**Proteins near LSD1 in undifferentiated mouse embryonic stem cells by BioID**

LSD1 (Kdm1a) is a histone demethylase that is essential for early mouse development and acts within the CoREST corepressor complex. In Lsd1 conditional knockout embryonic stem cells, BirA*-LSD1 was stably introduced as the only LSD1 protein; control cells carried a nuclear-localised BirA* alone. Cells kept pluripotent in LIF-containing medium were labelled with biotin, and biotinylated proteins were captured on streptavidin.

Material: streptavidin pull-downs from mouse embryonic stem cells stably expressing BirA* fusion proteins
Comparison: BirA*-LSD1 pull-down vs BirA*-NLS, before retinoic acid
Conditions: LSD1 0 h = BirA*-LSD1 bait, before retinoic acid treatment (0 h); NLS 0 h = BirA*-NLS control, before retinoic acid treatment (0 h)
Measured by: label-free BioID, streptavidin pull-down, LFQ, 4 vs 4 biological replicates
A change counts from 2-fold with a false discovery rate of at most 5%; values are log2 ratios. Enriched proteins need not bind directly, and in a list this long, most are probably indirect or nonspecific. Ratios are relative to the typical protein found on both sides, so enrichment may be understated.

Of 2216 proteins tested, 138 were enriched.

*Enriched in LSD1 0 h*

| gene | accession | log2 ratio | replicates agreeing | q |
| --- | --- | --- | --- | --- |
| Kdm1a | Q6ZQ88 | +9.4 | 4/4 | 5e-08 |
| Rcor1 | Q8CFE3 | +9.0 | 4/4 | 0.0002 |
| Gse1 | Q3U3C9 | +7.8 | 4/4 | 2e-07 |
| Zfp217 | Q3U0X6 | +7.7 | 4/4 | 5e-08 |
| Rcor2 | Q8C796 | +7.5 | 4/4 | 1e-06 |
| Rreb1 | Q3UH06 | +7.3 | 4/4 | 0.0003 |
| Phf21a | Q6ZPK0 | +7.2 | 4/4 | 1e-06 |
| Zmym2 | Q9CU65 | +7.0 | 4/4 | 4e-08 |
| Zmym3 | Q9JLM4 | +6.8 | 4/4 | 1e-06 |
| Znf280d | Q68FE8 | +6.3 | 4/4 | 9e-06 |
| Prdm2 | A2A7B5 | +5.7 | 4/4 | 2e-05 |
| Hdac2 | P70288 | +5.6 | 4/4 | 4e-06 |
| L3mbtl3 | Q8BLB7 | +5.6 | 4/4 | 2e-05 |
| Znf516 | Q7TSH3 | +5.2 | 4/4 | 4e-07 |
| Zkscan3 | Q91VW9 | +5.1 | 4/4 | 0.0001 |
| Zeb1 | Q64318 | +5.0 | 4/4 | 8e-05 |
| Nol4l | Q6DIB4 | +4.8 | 4/4 | 0.0005 |
| Znf592 | Q8BHZ4 | +4.6 | 4/4 | 3e-05 |
| Hdac1 | O09106 | +4.4 | 4/4 | 5e-07 |
| Samd1 | D3YXK1 | +4.3 | 4/4 | 2e-05 |
| Zscan4b | E9Q3G0 | +4.2 | 4/4 | 0.01 |
| Zmym5 | Q3U2E2 | +4.0 | 4/4 | 1e-06 |
| Nrip1 | Q8CBD1 | +3.8 | 4/4 | 0.0009 |
| Znf687 | Q9D2D7 | +3.8 | 4/4 | 0.0008 |
| Adnp | Q9Z103 | +3.7 | 4/4 | 7e-06 |
| Cep131 | Q62036 | +3.6 | 3/3 | 0.0005 |
| Cbfb | Q08024 | +3.4 | 3/3 | 0.002 |
| Lcorl | Q3U285 | +3.4 | 4/4 | 0.006 |
| Ubqln4 | Q99NB8 | +3.4 | 4/4 | 0.0004 |
| Rlf | A2A7F4 | +3.4 | 4/4 | 0.005 |
| Zmynd8 | Q3UH28 | +3.3 | 4/4 | 0.0003 |
| Q8C4P0 | Q8C4P0 | +3.3 | 4/4 | 0.0006 |
| Pogz | Q8BZH4 | +3.2 | 4/4 | 0.0005 |
| Dynll1 | P63168 | +3.2 | 4/4 | 6e-06 |
| Gtf3c2 | Q8BL74 | +3.2 | 4/4 | 8e-05 |
| Utrn | E9Q6R7 | +3.1 | 4/4 | 0.003 |
| Ctbp2 | Q91YZ2 | +3.1 | 4/4 | 4e-06 |
| Slc39a7 | Q31125 | +3.1 | 4/4 | 0.002 |
| Znf148 | Q61624 | +3.1 | 4/4 | 0.01 |
| Ncor2 | Q9WU42 | +3.0 | 4/4 | 0.0006 |
| Trps1 | Q925H1 | +2.9 | 4/4 | 0.002 |
| Dsp | E9Q557 | +2.8 | 4/4 | 0.02 |
| Gtf3c4 | Q8BMQ2 | +2.8 | 4/4 | 0.0001 |
| Kdm5b | Q80Y84 | +2.7 | 4/4 | 0.003 |
| Pmm2 | Q9Z2M7 | +2.7 | 4/4 | 0.02 |
| Arid5b | Q8BM75 | +2.7 | 4/4 | 9e-05 |
| Zmym4 | A2A791 | +2.7 | 4/4 | 7e-05 |
| Lin9 | Q8C735 | +2.6 | 4/4 | 0.002 |
| Myh4/Myh1/Myh2/… | Q5SX39 | +2.6 | 4/4 | 0.005 |
| Gtf3c1 | Q8K284 | +2.6 | 4/4 | 2e-05 |
| Zfp532 | S4R2I9 | +2.6 | 4/4 | 7e-05 |
| Gtf3c3 | Q3TMP1 | +2.6 | 4/4 | 0.0004 |
| Rbbp8 | Q80YR6 | +2.6 | 4/4 | 0.006 |
| Rbbp8nl | A2ABX0 | +2.6 | 4/4 | 0.03 |
| Bcor | Q8CGN4 | +2.6 | 4/4 | 0.002 |
| Gtf2i | Q3UHU8 | +2.6 | 4/4 | 0.0003 |
| Lamc1 | P02468 | +2.5 | 4/4 | 0.03 |
| Zscan4f | Q3URS2 | +2.5 | 4/4 | 0.001 |
| Hist1h2bp/H2bc12/H2bc4/… | Q8CGP2 | +2.4 | 4/4 | 0.02 |
| Jup | Q02257 | +2.4 | 4/4 | 0.04 |
| Zscan4c | Q80VJ6 | +2.4 | 4/4 | 0.001 |
| Nsd2 | Q8BVE8 | +2.3 | 4/4 | 0.02 |
| Gtf2ird1 | Q9JI57 | +2.3 | 4/4 | 0.02 |
| Zbtb10 | E9Q8X5 | +2.3 | 4/4 | 0.01 |
| Lin54 | Q571G4 | +2.2 | 4/4 | 6e-05 |
| Ppif | Q99KR7 | +2.2 | 2/2 | 0.04 |
| Vim | P20152 | +2.2 | 4/4 | 0.002 |
| Mybl2 | P48972 | +2.2 | 4/4 | 7e-05 |
| Gtf3c5 | Q8R2T8 | +2.2 | 4/4 | 0.0005 |
| Myo1e | E9Q634 | +2.2 | 3/3 | 0.02 |
| Setdb1 | O88974 | +2.2 | 4/4 | 0.0002 |
| Atf7ip | Q7TT18 | +2.2 | 4/4 | 2e-05 |
| Tle4/Tle1 | Q62441 | +2.2 | 4/4 | 0.0006 |
| Atf7ip2 | Q3UL97 | +2.1 | 4/4 | 0.005 |
| Nr2c2 | P49117 | +2.1 | 4/4 | 0.01 |
| Champ1 | Q8K327 | +2.1 | 4/4 | 0.001 |
| Arl14ep | Q8BIX3 | +2.1 | 4/4 | 0.002 |
| Psmd6 | Q99JI4 | +2.0 | 4/4 | 0.03 |
| Phc1 | Q64028 | +2.0 | 4/4 | 0.0003 |
| Nr0b1 | Q61066 | +2.0 | 4/4 | 0.03 |
| Msantd2 | Q6NZR2 | +2.0 | 4/4 | 0.0003 |
| Prpsap2 | Q8R574 | +1.9 | 4/4 | 0.008 |
| Rcc1 | Q8VE37 | +1.9 | 4/4 | 0.01 |
| Q3TEI4 | Q3TEI4 | +1.8 | 3/3 | 0.04 |
| Cyb5b | Q9CQX2 | +1.8 | 4/4 | 0.009 |
| Zbtb1 | Q91VL9 | +1.8 | 4/4 | 0.005 |
| Canx | P35564 | +1.8 | 4/4 | 0.03 |
| Gpd2 | Q64521 | +1.8 | 4/4 | 0.05 |
| Acat1 | Q8QZT1 | +1.8 | 4/4 | 0.02 |
| Ide | Q9JHR7 | +1.7 | 3/3 | 0.02 |
| Chd4 | E9QAS4 | +1.7 | 4/4 | 0.002 |
| Sptlc2 | P97363 | +1.7 | 4/4 | 0.02 |
| Sec16a | E9QAT4 | +1.6 | 4/4 | 0.01 |
| Fiz1 | Q9WTJ4 | +1.6 | 4/4 | 0.01 |
| Calr | P14211 | +1.6 | 4/4 | 0.009 |
| Rab7a | P51150 | +1.6 | 4/4 | 0.007 |
| Tcf7l1 | Q9Z1J1 | +1.6 | 3/3 | 0.03 |
| Zbtb21 | E9Q3R9 | +1.5 | 4/4 | 0.0008 |
| Tpi1 | P17751 | +1.5 | 4/4 | 0.03 |
| Nacc1 | Q7TSZ8 | +1.5 | 4/4 | 0.001 |
| Hyou1 | Q9JKR6 | +1.4 | 4/4 | 0.01 |
| Lrpap1 | P55302 | +1.4 | 4/4 | 0.01 |
| Zfp280b | Q505F4 | +1.4 | 4/4 | 0.03 |
| Mdh2 | P08249 | +1.4 | 4/4 | 0.05 |
| Rpl39 | P62892 | +1.4 | 4/4 | 0.02 |
| Cbx1 | P83917 | +1.3 | 4/4 | 0.02 |
| Rab1a | P62821 | +1.3 | 4/4 | 0.01 |
| Ranbp2 | Q9ERU9 | +1.3 | 4/4 | 0.005 |
| Pias2 | Q8C5D8 | +1.3 | 4/4 | 0.005 |
| Znf609 | Q8BZ47 | +1.2 | 4/4 | 0.006 |
| Nr2c1 | Q505F1 | +1.2 | 4/4 | 0.04 |
| Hspa5 | P20029 | +1.2 | 4/4 | 0.02 |
| Immt | Q8CAQ8 | +1.2 | 4/4 | 0.02 |
| Herc4 | Q6PAV2 | +1.2 | 4/4 | 0.009 |
| Zbtb33 | Q8BN78 | +1.2 | 4/4 | 0.04 |
| Sall1 | Q9ER74 | +1.2 | 4/4 | 0.01 |
| Anxa6 | P14824 | +1.2 | 4/4 | 0.02 |
| Txndc12 | Q9CQU0 | +1.2 | 4/4 | 0.03 |
| Tjp1 | P39447 | +1.1 | 4/4 | 0.008 |
| Cbx3 | P23198 | +1.1 | 4/4 | 0.01 |
| Rac1/Rac2/Rac3 | P63001 | +1.1 | 4/4 | 0.04 |
| Ctnna1 | P26231 | +1.1 | 4/4 | 0.05 |
| Msto1 | Q2YDW2 | +1.1 | 4/4 | 0.05 |
| Grpel1 | Q99LP6 | +1.1 | 4/4 | 0.03 |
| Amt | Q8CFA2 | +1.1 | 4/4 | 0.02 |
| Jmjd1c | Q69ZK6 | +1.1 | 4/4 | 0.004 |
| Rfx1 | P48377 | +1.1 | 4/4 | 0.03 |
| Rangap1 | P46061 | +1.1 | 4/4 | 0.05 |
| Cycs | P62897 | +1.1 | 4/4 | 0.03 |
| Aimp1 | P31230 | +1.1 | 4/4 | 0.03 |
| Hsp90b1 | P08113 | +1.1 | 4/4 | 0.01 |
| Ncor1 | Q60974 | +1.0 | 4/4 | 0.008 |
| Hprt1 | P00493 | +1.0 | 4/4 | 0.05 |

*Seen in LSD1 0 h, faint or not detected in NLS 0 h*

| symbol | accession | replicates detected |
| --- | --- | --- |
| Sfmbt1 | Q9JMD1 | 4/4 |
| Rcor3 | A0A0A6YXM5 | 4/4 |
| Ctbp1 | O88712 | 4/4 |
| Zscan20 | B2KFW1 | 4/4 |
| Homez | Q80W88 | 4/4 |

CoREST core and extended members dominate: Rcor1, Rcor2 and Rcor3, Hdac1 and Hdac2, Phf21a, Gse1, Zfp217, Zmym2 and Zmym3, Ctbp1 and Sfmbt1. Zscan4-family proteins, which are expressed in a subset of embryonic stem cells, also score. Bait and control lines are independently derived clones.